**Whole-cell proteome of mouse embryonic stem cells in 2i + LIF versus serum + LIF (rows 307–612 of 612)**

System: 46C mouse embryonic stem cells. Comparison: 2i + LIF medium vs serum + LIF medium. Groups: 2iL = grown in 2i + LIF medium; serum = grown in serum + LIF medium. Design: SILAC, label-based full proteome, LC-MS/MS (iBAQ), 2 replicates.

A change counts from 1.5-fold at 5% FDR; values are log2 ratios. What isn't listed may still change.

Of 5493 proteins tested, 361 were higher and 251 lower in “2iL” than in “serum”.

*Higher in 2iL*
gene	accession	description	log2 fold change	replicates agreeing
Grsf1	Q8C5Q4	G-rich sequence factor 1	+0.9	2/2
Cenpv	Q9CXS4	Centromere protein V	+0.9	2/2
Fdft1	P53798	Squalene synthase	+0.9	2/2
Hcfc2	Q9D968	Host cell factor 2	+0.9	2/2
Acadm	P45952	Medium-chain specific acyl-CoA dehydrogenase, mitochondrial	+0.9	2/2
Gna13	P27601	Guanine nucleotide-binding protein subunit alpha-13	+0.9	2/2
Mlec	Q6ZQI3	Malectin	+0.9	2/2
Lemd3	Q9WU40	Inner nuclear membrane protein Man1	+0.9	2/2
Vps54	Q5SPW0	Vacuolar protein sorting-associated protein 54	+0.9	2/2
Slc1a4	O35874	Neutral amino acid transporter A	+0.9	2/2
Ccnd3	P30282	G1/S-specific cyclin-D3	+0.9	2/2
Nfkb2	Q9WTK5	Nuclear factor NF-kappa-B p100 subunit	+0.9	2/2
Coa3	Q9D2R6	Cytochrome c oxidase assembly factor 3 homolog, mitochondrial	+0.9	2/2
Diaph2	O70566	Protein diaphanous homolog 2	+0.9	2/2
Nid1	P10493	Nidogen-1	+0.9	2/2
Ccdc43	Q9CR29	Coiled-coil domain-containing protein 43	+0.9	2/2
Ticrr	Q8BQ33	Treslin	+0.9	2/2
Nhsl3	A2A7S8	NHS-like protein 3	+0.9	2/2
Ptbp3	Q8BHD7	Polypyrimidine tract-binding protein 3	+0.9	2/2
Atp1b1	P14094	Sodium/potassium-transporting ATPase subunit beta-1	+0.9	2/2
Slc2a3	P32037	Solute carrier family 2, facilitated glucose transporter member 3	+0.9	2/2
Afap1	Q80YS6	Actin filament-associated protein 1	+0.9	2/2
Nes	Q6P5H2	Nestin	+0.9	2/2
Tmem30a	Q8VEK0	Cell cycle control protein 50A	+0.9	2/2
Htra2	Q9JIY5	Serine protease HTRA2, mitochondrial	+0.9	2/2
Rab12	P35283	Ras-related protein Rab-12	+0.9	2/2
Tmx1	Q8VBT0	Thioredoxin-related transmembrane protein 1	+0.8	2/2
Gstm3	P19639	Glutathione S-transferase Mu 3	+0.8	2/2
Hk1	P17710	Hexokinase-1	+0.8	2/2
Idh2	P54071	Isocitrate dehydrogenase [NADP], mitochondrial	+0.8	2/2
Atp6ap1	Q9R1Q9	V-type proton ATPase subunit S1	+0.8	2/2
Cggbp1	Q8BHG9	CGG triplet repeat-binding protein 1	+0.8	2/2
Rbms2	Q8VC70	RNA-binding motif, single-stranded-interacting protein 2	+0.8	2/2
Znf687	Q9D2D7	Zinc finger protein 687	+0.8	2/2
Vrk2	Q8BN21	Serine/threonine-protein kinase VRK2	+0.8	2/2
Lama1	P19137	Laminin subunit alpha-1	+0.8	2/2
Sh3gl2	Q62420	Endophilin-A1	+0.8	2/2
Ercc1	P07903	DNA excision repair protein ERCC-1	+0.8	2/2
Tfap2c	Q61312	Transcription factor AP-2 gamma	+0.8	2/2
Ank3	G5E8K5	Ankyrin-3	+0.8	2/2
Epn2	Q8CHU3	Epsin-2	+0.8	2/2
Galnt2	Q6PB93	Polypeptide N-acetylgalactosaminyltransferase 2	+0.8	2/2
Cryz	P47199	Quinone oxidoreductase	+0.8	2/2
Dhx32	Q8BZS9	Putative pre-mRNA-splicing factor ATP-dependent RNA helicase DHX32	+0.8	2/2
Mast3/Mast4	Q3U214	Microtubule-associated serine/threonine-protein kinase 3	+0.8	2/2
Coq8b	Q566J8	Atypical kinase COQ8B, mitochondrial	+0.8	2/2
Agk	Q9ESW4	Acylglycerol kinase, mitochondrial	+0.8	2/2
Idh1	O88844	Isocitrate dehydrogenase [NADP] cytoplasmic	+0.8	2/2
Ppm1l	Q8BHN0	Protein phosphatase 1L	+0.8	2/2
Cbfa2t2	O70374	Protein CBFA2T2	+0.8	2/2
Abcb8	Q9CXJ4	Mitochondrial potassium channel ATP-binding subunit	+0.8	2/2
Oat	P29758	Ornithine aminotransferase, mitochondrial	+0.8	2/2
Src	P05480	Proto-oncogene tyrosine-protein kinase Src	+0.8	2/2
Adam10	O35598	Disintegrin and metalloproteinase domain-containing protein 10	+0.8	2/2
Lrpap1	P55302	Alpha-2-macroglobulin receptor-associated protein	+0.8	2/2
Wwtr1	Q9EPK5	WW domain-containing transcription regulator protein 1	+0.8	2/2
Ica1	P97411	Islet cell autoantigen 1	+0.8	2/2
Acads	Q07417	Short-chain specific acyl-CoA dehydrogenase, mitochondrial	+0.8	2/2
Lamp2	P17047	Lysosome-associated membrane glycoprotein 2	+0.8	2/2
Smad3	Q8BUN5	Mothers against decapentaplegic homolog 3	+0.8	2/2
Gde1	Q9JL56	Glycerophosphodiester phosphodiesterase 1	+0.8	2/2
Commd3	Q63829	COMM domain-containing protein 3	+0.8	2/2
Adat2	Q6P6J0	tRNA-specific adenosine deaminase 2	+0.8	2/2
Steap3	Q8CI59	Metalloreductase STEAP3	+0.8	2/2
Lactb2	Q99KR3	Endoribonuclease LACTB2	+0.8	2/2
Svil	Q8K4L3	Supervillin	+0.8	2/2
Usp45	Q8K387	Ubiquitin carboxyl-terminal hydrolase 45	+0.8	2/2
Zbtb44	Q8R0A2	Zinc finger and BTB domain-containing protein 44	+0.8	2/2
Keap1	Q9Z2X8	Kelch-like ECH-associated protein 1	+0.8	2/2
Mtr	A6H5Y3	Methionine synthase	+0.8	2/2
Osbpl10	S4R1M9	Oxysterol-binding protein-related protein 10	+0.8	2/2
Rpp25	Q91WE3	Ribonuclease P protein subunit p25	+0.8	2/2
Glrx	Q9QUH0	Glutaredoxin-1	+0.8	2/2
Hmgcl	P38060	Hydroxymethylglutaryl-CoA lyase, mitochondrial	+0.8	2/2
Mical3	Q8CJ19	[F-actin]-monooxygenase MICAL3	+0.8	2/2
Acsl3	Q9CZW4	Fatty acid CoA ligase Acsl3	+0.8	2/2
Ttc39b	Q8BYY4	Tetratricopeptide repeat protein 39B	+0.7	2/2
Pecam1	Q08481	Platelet endothelial cell adhesion molecule	+0.7	2/2
Brwd1	Q921C3	Bromodomain and WD repeat-containing protein 1	+0.7	2/2
Calb2	Q08331	Calretinin	+0.7	2/2
Hadh	Q61425	Hydroxyacyl-coenzyme A dehydrogenase, mitochondrial	+0.7	2/2
Npc1	O35604	NPC intracellular cholesterol transporter 1	+0.7	2/2
Mt2	P02798	Metallothionein-2	+0.7	2/2
Coq7	P97478	NADPH-dependent 3-demethoxyubiquinone 3-hydroxylase, mitochondrial	+0.7	2/2
Add1	Q9QYC0	Alpha-adducin	+0.7	2/2
Sod2	P09671	Superoxide dismutase [Mn], mitochondrial	+0.7	2/2
Yes1	Q04736	Tyrosine-protein kinase Yes	+0.7	2/2
Sord	Q64442	Sorbitol dehydrogenase	+0.7	2/2
Slc44a1	Q6X893	Choline transporter-like protein 1	+0.7	2/2
Aurkc	O88445	Aurora kinase C	+0.7	2/2
Dock7	Q8R1A4	Dedicator of cytokinesis protein 7	+0.7	2/2
Sipa1l2	Q80TE4	Signal-induced proliferation-associated 1-like protein 2	+0.7	2/2
Nsf	P46460	Vesicle-fusing ATPase	+0.7	2/2
Mfsd10	Q9D2V8	Major facilitator superfamily domain-containing protein 10	+0.7	2/2
Abcd3	P55096	ATP-binding cassette sub-family D member 3	+0.7	2/2
Ercc4	Q9QZD4	DNA repair endonuclease XPF	+0.7	2/2
Bach1	P97302	Transcription regulator protein BACH1	+0.7	2/2
Pbk	Q9JJ78	Lymphokine-activated killer T-cell-originated protein kinase	+0.7	2/2
Znf654	Q9DAU9	Zinc finger protein 654	+0.7	2/2
Pygl	Q9ET01	Glycogen phosphorylase, liver form	+0.7	2/2
Tmed5	Q9CXE7	Transmembrane emp24 domain-containing protein 5	+0.7	2/2
Chm	Q9QXG2	Rab proteins geranylgeranyltransferase component A 1	+0.7	2/2
Blzf1	Q8R2X8	Golgin-45	+0.7	2/2
Mettl26	Q9DCS2	Methyltransferase-like 26	+0.7	2/2
Arih2	Q9Z1K6	E3 ubiquitin-protein ligase ARIH2	+0.7	2/2
Amotl2	Q8K371	Angiomotin-like protein 2	+0.7	2/2
Lima1	Q9ERG0	LIM domain and actin-binding protein 1	+0.7	2/2
Me1	P06801	NADP-dependent malic enzyme	+0.7	2/2
Cask	O70589	Peripheral plasma membrane protein CASK	+0.7	2/2
Wdr62	Q3U3T8	WD repeat-containing protein 62	+0.7	2/2
Tor1a	Q9ER39	Torsin-1A	+0.7	2/2
Slc25a3	Q8VEM8	Solute carrier family 25 member 3	+0.7	2/2
Gtsf1l	Q9CWD0	Gametocyte-specific factor 1-like	+0.7	2/2
Dock11	A2AF47	Dedicator of cytokinesis protein 11	+0.7	2/2
Folr1	P35846	Folate receptor alpha	+0.7	2/2
Actg2/Actc1/Acta2/…	P63268	Actin, gamma-enteric smooth muscle	+0.7	2/2
Decr2	Q9WV68	Peroxisomal 2,4-dienoyl-CoA reductase [(3E)-enoyl-CoA-producing]	+0.7	2/2
Lpcat3	Q91V01	Lysophospholipid acyltransferase 5	+0.7	2/2
Bpnt2	Q80V26	Golgi-resident adenosine 3',5'-bisphosphate 3'-phosphatase	+0.7	2/2
Acss1	Q99NB1	Acetyl-coenzyme A synthetase 2-like, mitochondrial	+0.7	2/2
Ppic	P30412	Peptidyl-prolyl cis-trans isomerase C	+0.7	2/2
Rnf17	Q99MV7	RING finger protein 17	+0.7	2/2
Atp6v0a1	Q9Z1G4	V-type proton ATPase 116 kDa subunit a 1	+0.7	2/2
Ass1	P16460	Argininosuccinate synthase	+0.7	2/2
Aco2	Q99KI0	Aconitate hydratase, mitochondrial	+0.7	2/2
Npc2	Q9Z0J0	NPC intracellular cholesterol transporter 2	+0.7	2/2
Dag1	Q62165	Dystroglycan 1	+0.7	2/2
Vti1a	O89116	Vesicle transport through interaction with t-SNAREs homolog 1A	+0.7	2/2
Atad2	Q8CDM1	ATPase family AAA domain-containing protein 2	+0.7	2/2
Kdm1b	Q8CIG3	Lysine-specific histone demethylase 1B	+0.7	2/2
Diaph3	Q9Z207	Protein diaphanous homolog 3	+0.7	2/2
Nceh1	Q8BLF1	Neutral cholesterol ester hydrolase 1	+0.7	2/2
Rnpep	Q8VCT3	Aminopeptidase B	+0.7	2/2
R3hdm2	Q80TM6	R3H domain-containing protein 2	+0.7	2/2
Gtpbp6	Q3U6U5	Putative GTP-binding protein 6	+0.7	2/2
Odr4	Q4PJX1	Protein odr-4 homolog	+0.7	2/2
Map2k6	P70236	Dual specificity mitogen-activated protein kinase kinase 6	+0.7	2/2
Txndc12	Q9CQU0	Thioredoxin domain-containing protein 12	+0.7	2/2
Apbb1	Q9QXJ1	Amyloid beta precursor protein binding family B member 1	+0.7	2/2
Tk1	P04184	Thymidine kinase, cytosolic	+0.7	2/2
Tm7sf3	Q9CRG1	Transmembrane 7 superfamily member 3	+0.7	2/2
Glyr1	Q922P9	Cytokine-like nuclear factor N-PAC	+0.7	2/2
Tmx2	Q9D710	Thioredoxin-related transmembrane protein 2	+0.7	2/2
Crtap	Q9CYD3	Cartilage-associated protein	+0.7	2/2
Oxa1l	Q8BGA9	Mitochondrial inner membrane protein OXA1L	+0.7	2/2
Tecr	Q9CY27	Very-long-chain enoyl-CoA reductase	+0.7	2/2
Kdm3b	Q6ZPY7	Lysine-specific demethylase 3B	+0.7	2/2
Mier3	Q3UHF3	Mesoderm induction early response protein 3	+0.7	2/2
Tm9sf1	Q9DBU0	Transmembrane 9 superfamily member 1	+0.7	2/2
Agpat2	Q8K3K7	1-acyl-sn-glycerol-3-phosphate acyltransferase beta	+0.7	2/2
Uap1l1	Q3TW96	UDP-N-acetylhexosamine pyrophosphorylase-like protein 1	+0.7	2/2
Galnt1	O08912	Polypeptide N-acetylgalactosaminyltransferase 1	+0.7	2/2
Akt2	Q60823	RAC-beta serine/threonine-protein kinase	+0.7	2/2
Zfx	P17012	Zinc finger X-chromosomal protein	+0.7	2/2
Ech1	O35459	Delta(3,5)-Delta(2,4)-dienoyl-CoA isomerase, mitochondrial	+0.7	2/2
Gpt2	Q8BGT5	Alanine aminotransferase 2	+0.6	2/2
Acd	Q5EE38	Adrenocortical dysplasia protein	+0.6	2/2
Sipa1l1	Q8C0T5	Signal-induced proliferation-associated 1-like protein 1	+0.6	2/2
Tmem41b	Q8K1A5	Transmembrane protein 41B	+0.6	2/2
Kat6b	Q8BRB7	Histone acetyltransferase KAT6B	+0.6	2/2
Mpc2	Q9D023	Mitochondrial pyruvate carrier 2	+0.6	2/2
Creld1	Q91XD7	Protein disulfide isomerase Creld1	+0.6	2/2
Bpnt1	Q9Z0S1	3'(2'),5'-bisphosphate nucleotidase 1	+0.6	2/2
Ca13	Q9D6N1	Carbonic anhydrase 13	+0.6	2/2
Ccdc22	Q9JIG7	Coiled-coil domain-containing protein 22	+0.6	2/2
Fam162a	Q9D6U8	Protein FAM162A	+0.6	2/2
Arhgap21	Q6DFV3	Rho GTPase-activating protein 21	+0.6	2/2
Ppp1r9b	Q6R891	Neurabin-2	+0.6	2/2
Dipk2a	Q3USZ8	Divergent protein kinase domain 2A	+0.6	2/2
Prep	Q9QUR6	Prolyl endopeptidase	+0.6	2/2
Mesd	Q9ERE7	LRP chaperone MESD	+0.6	2/2
Tet2	Q4JK59	Methylcytosine dioxygenase TET2	+0.6	2/2
Eci1	P42125	Enoyl-CoA delta isomerase 1, mitochondrial	+0.6	2/2
Cox18	Q8VC74	Cytochrome c oxidase assembly protein COX18, mitochondrial	+0.6	2/2
Akap1	O08715	A-kinase anchor protein 1, mitochondrial	+0.6	2/2
Csrp1	P97315	Cysteine and glycine-rich protein 1	+0.6	2/2
Zfp42	P22227	Zinc finger protein 42	+0.6	2/2
Dst	Q91ZU6	Dystonin	+0.6	2/2
Rab18	P35293	Ras-related protein Rab-18	+0.6	2/2
Sucla2	Q9Z2I9	Succinate--CoA ligase [ADP-forming] subunit beta, mitochondrial	+0.6	2/2
Tigar	Q8BZA9	Fructose-2,6-bisphosphatase TIGAR	+0.6	2/2
Ctnnb1	Q02248	Catenin beta-1	+0.6	2/2
Kras	P32883	GTPase KRas	+0.6	2/2
Abcb7	Q61102	Iron-sulfur clusters transporter ABCB7, mitochondrial	+0.6	2/2
Cramp1	Q6PG95	Protein cramped-like	+0.6	2/2
Arid1b	E9Q4N7	AT-rich interactive domain-containing protein 1B	+0.6	2/2
Itgav	P43406	Integrin alpha-V	+0.6	2/2
Chmp6	P0C0A3	Charged multivesicular body protein 6	+0.6	2/2
Xylb	Q3TNA1	Xylulose kinase	+0.6	2/2
Nup42	Q8CIC2	Nucleoporin NUP42	+0.6	2/2
Asah1	Q9WV54	Acid ceramidase	+0.6	2/2
Mtmr12	Q80TA6	Myotubularin-related protein 12	+0.6	2/2
Rad9a	Q9Z0F6	Cell cycle checkpoint control protein RAD9A	+0.6	2/2
Mtf2	Q02395	Metal-response element-binding transcription factor 2	+0.6	2/2
Arl15	Q8BGR6	ADP-ribosylation factor-like protein 15	+0.6	2/2
Rab4a	P56371	Ras-related protein Rab-4A	+0.6	2/2
Fry	E9Q8I9	Protein furry homolog	+0.6	2/2
Ephb3	P54754	Ephrin type-B receptor 3	+0.6	2/2
Sars2	Q9JJL8	Serine--tRNA ligase, mitochondrial	+0.6	2/2
Phip	Q8VDD9	PH-interacting protein	+0.6	2/2
Atp2b1	G5E829	Plasma membrane calcium-transporting ATPase 1	+0.6	2/2
Dmd	P11531	Dystrophin	+0.6	2/2
Mtfr1	Q99MB2	Mitochondrial fission regulator 1	+0.6	2/2
Ptgr1	Q91YR9	Prostaglandin reductase 1	+0.6	2/2
Rfx2	P48379	DNA-binding protein RFX2	+0.6	2/2
Niban1	Q3UW53	Protein Niban 1	+0.6	2/2
Fbxo11	Q7TPD1	F-box only protein 11	+0.6	2/2
Snapin	Q9Z266	SNARE-associated protein Snapin	+0.6	2/2

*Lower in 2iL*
gene name	protein id	name	log2 fold change	replicates agreeing
Ift70a1/Ift70b/Ift70a2	Q99J38	Intraflagellar transport protein 70A1	-0.8	2/2
Eno1	P17182	Alpha-enolase	-0.8	2/2
Cdc42ep4	Q9JM96	Cdc42 effector protein 4	-0.8	2/2
Pdcd4	Q61823	Programmed cell death protein 4	-0.8	2/2
Morc1	Q9WVL5	MORC family CW-type zinc finger protein 1	-0.8	2/2
Pla2g6	P97819	85/88 kDa calcium-independent phospholipase A2	-0.8	2/2
Krt7	Q9DCV7	Keratin, type II cytoskeletal 7	-0.8	2/2
Pfkl	P12382	ATP-dependent 6-phosphofructokinase, liver type	-0.8	2/2
Etnk1	Q9D4V0	Ethanolamine kinase 1	-0.8	2/2
Pdlim7	Q3TJD7	PDZ and LIM domain protein 7	-0.8	2/2
Agpat4	Q8K4X7	1-acyl-sn-glycerol-3-phosphate acyltransferase delta	-0.8	2/2
Jmjd1c	Q69ZK6	Probable JmjC domain-containing histone demethylation protein 2C	-0.8	2/2
Dtx3l	Q3UIR3	E3 ubiquitin-protein ligase DTX3L	-0.7	2/2
Mkrn1	Q9QXP6	E3 ubiquitin-protein ligase makorin-1	-0.7	2/2
Rida	P52760	2-iminobutanoate/2-iminopropanoate deaminase	-0.7	2/2
Dffa	O54786	DNA fragmentation factor subunit alpha	-0.7	2/2
Fundc2	Q9D6K8	FUN14 domain-containing protein 2	-0.7	2/2
Hook1	Q8BIL5	Protein Hook homolog 1	-0.7	2/2
Basp1	Q91XV3	Brain acid soluble protein 1	-0.7	2/2
Stk17b	Q8BG48	Serine/threonine-protein kinase 17B	-0.7	2/2
Palm3	A2TJV2	Paralemmin-3	-0.7	2/2
Chd7	A2AJK6	Chromodomain-helicase-DNA-binding protein 7	-0.7	2/2
Lpp	Q8BFW7	Lipoma-preferred partner homolog	-0.7	2/2
Plcg1	Q62077	1-phosphatidylinositol 4,5-bisphosphate phosphodiesterase gamma-1	-0.7	2/2
Anxa11	P97384	Annexin A11	-0.7	2/2
Dstn	Q9R0P5	Destrin	-0.7	2/2
Cmss1	Q9CZT6	Protein CMSS1	-0.7	2/2
Akr1b1	P45376	Aldo-keto reductase family 1 member B1	-0.7	2/2
Clgn	P52194	Calmegin	-0.7	2/2
Tia1	P52912	Cytotoxic granule associated RNA binding protein TIA1	-0.7	2/2
Gng3	P63216	Guanine nucleotide-binding protein G(I)/G(S)/G(O) subunit gamma-3	-0.7	2/2
Lrrc58	Q3UGP9	Leucine-rich repeat-containing protein 58	-0.7	2/2
Hck	P08103	Tyrosine-protein kinase HCK	-0.7	2/2
Srm	Q64674	Spermidine synthase	-0.7	2/2
Aurkb	O70126	Aurora kinase B	-0.7	2/2
Des	P31001	Desmin	-0.7	2/2
Rbpj	P31266	Recombining binding protein suppressor of hairless	-0.7	2/2
Atmin	Q6P9S1	ATM interactor	-0.7	2/2
Skp2	Q9Z0Z3	S-phase kinase-associated protein 2	-0.7	2/2
Pfkp	Q9WUA3	ATP-dependent 6-phosphofructokinase, platelet type	-0.7	2/2
Peg3	Q3URU2	Paternally-expressed gene 3 protein	-0.7	2/2
Plcg2	Q8CIH5	1-phosphatidylinositol 4,5-bisphosphate phosphodiesterase gamma-2	-0.7	2/2
Zcchc3	Q8BPK2	Zinc finger CCHC domain-containing protein 3	-0.7	2/2
Ceacam1	P31809	Cell adhesion molecule CEACAM1	-0.7	2/2
Twf2	Q9Z0P5	Twinfilin-2	-0.7	2/2
Trmt5	Q9D0C4	tRNA (guanine(37)-N(1))-methyltransferase	-0.7	2/2
Pus7l	Q8CE46	Pseudouridylate synthase PUS7L	-0.7	2/2
Zdbf2	Q5SS00	DBF4-type zinc finger-containing protein 2 homolog	-0.7	2/2
Aldh1b1/Aldh1a2	Q9CZS1	Aldehyde dehydrogenase X, mitochondrial	-0.7	2/2
Ntmt1	Q8R2U4	N-terminal Xaa-Pro-Lys N-methyltransferase 1	-0.7	2/2
Pgm2l1	Q8CAA7	Glucose 1,6-bisphosphate synthase	-0.7	2/2
Nit2	Q9JHW2	Omega-amidase NIT2	-0.7	2/2
Cnn2	Q08093	Calponin-2	-0.7	2/2
Pgk1	P09411	Phosphoglycerate kinase 1	-0.7	2/2
Ubr7	Q8BU04	Putative E3 ubiquitin-protein ligase UBR7	-0.7	2/2
Pgls	Q9CQ60	6-phosphogluconolactonase	-0.6	2/2
Ctnnal1	O88327	Alpha-catulin	-0.6	2/2
Tpm2	P58774	Tropomyosin beta chain	-0.6	2/2
Trim35	Q8C006	E3 ubiquitin-protein ligase TRIM35	-0.6	2/2
Epha2	Q03145	Ephrin type-A receptor 2	-0.6	2/2
Aldh9a1	Q9JLJ2	4-trimethylaminobutyraldehyde dehydrogenase	-0.6	2/2
Actn4	P57780	Alpha-actinin-4	-0.6	2/2
Nedd4	P46935	E3 ubiquitin-protein ligase NEDD4	-0.6	2/2
Niban2	Q8R1F1	Protein Niban 2	-0.6	2/2
Sars1	P26638	Serine--tRNA ligase, cytoplasmic	-0.6	2/2
Thop1	Q8C1A5	Thimet oligopeptidase	-0.6	2/2
Ctbp2	P56546	C-terminal-binding protein 2	-0.6	2/2
Q8C3W1	Q8C3W1	Uncharacterized protein C1orf198 homolog	-0.6	2/2
Sik3	Q6P4S6	Serine/threonine-protein kinase SIK3	-0.6	2/2
Pdrg1	P59048	p53 and DNA damage-regulated protein 1	-0.6	2/2
Tet1	Q3URK3	Methylcytosine dioxygenase TET1	-0.6	2/2
Mif	P34884	Macrophage migration inhibitory factor	-0.6	2/2
Myh14	Q6URW6	Myosin-14	-0.6	2/2
Zyx	Q62523	Zyxin	-0.6	2/2
Dpcd	Q8BPA8	Protein DPCD	-0.6	2/2
Mettl16	Q9CQG2	RNA N(6)-adenosine-methyltransferase METTL16	-0.6	2/2
Ensa	P60840	Alpha-endosulfine	-0.6	2/2
Nadk	P58058	NAD kinase	-0.6	2/2
Map3k20	Q9ESL4	Mitogen-activated protein kinase kinase kinase 20	-0.6	2/2
Ptk2	P34152	Focal adhesion kinase 1	-0.6	2/2
Cep131	Q62036	Centrosomal protein of 131 kDa	-0.6	2/2
Siva1	O54926	Apoptosis regulatory protein Siva	-0.6	2/2
Ankzf1	Q80UU1	tRNA endonuclease ANKZF1	-0.6	2/2
Kdm4c	Q8VCD7	Lysine-specific demethylase 4C	-0.6	2/2
Dnmt1	P13864	DNA (cytosine-5)-methyltransferase 1	-0.6	2/2
Slc29a1	Q9JIM1	Equilibrative nucleoside transporter 1	-0.6	2/2
Fnbp4	Q6ZQ03	Formin-binding protein 4	-0.6	2/2
Vps13b	Q80TY5	Intermembrane lipid transfer protein VPS13B	-0.6	2/2
Fsd1	Q7TPM6	Fibronectin type III and SPRY domain-containing protein 1	-0.6	2/2
Baiap2	Q8BKX1	BAR/IMD domain-containing adapter protein 2	-0.6	2/2
Tagln2	Q9WVA4	Transgelin-2	-0.6	2/2
Sec14l1	A8Y5H7	SEC14-like protein 1	-0.6	2/2
Erf	P70459	ETS domain-containing transcription factor ERF	-0.6	2/2
Edc3	Q8K2D3	Enhancer of mRNA-decapping protein 3	-0.6	2/2
Jarid2	Q62315	Protein Jumonji	-0.6	2/2
Dync2i2	Q5U4F6	Cytoplasmic dynein 2 intermediate chain 2	-0.6	2/2
Thumpd3	P97770	tRNA (guanine(6)-N(2))-methyltransferase THUMP3	-0.6	2/2
H2-Q8/H2-Q7/H2-D1/…	P14430	H-2 class I histocompatibility antigen, Q8 alpha chain	-0.6	2/2